Title: PA14_22470 (Putative transcriptional regulator, LysR family) in Pseudomonas aeruginosa

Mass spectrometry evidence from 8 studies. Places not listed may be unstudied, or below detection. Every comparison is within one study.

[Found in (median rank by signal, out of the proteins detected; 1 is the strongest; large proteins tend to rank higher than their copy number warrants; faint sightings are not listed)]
• cultured cells; no. 690 of 2600 (7 studies, 380 to 1200)

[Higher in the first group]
• Pseudomonas aeruginosa PA14 liquid cultures; 3 h vs 1 h of growth: 1.5× (n=4)
• Pseudomonas aeruginosa PA14 liquid cultures; 6 h vs 1 h of growth: 1.7× (n=4)

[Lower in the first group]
• Pseudomonas aeruginosa UCBPP-PA14 cells in MOPS minimal medium; nutrient-replete growth vs 48 h nitrogen starvation: 2.1× (n=4)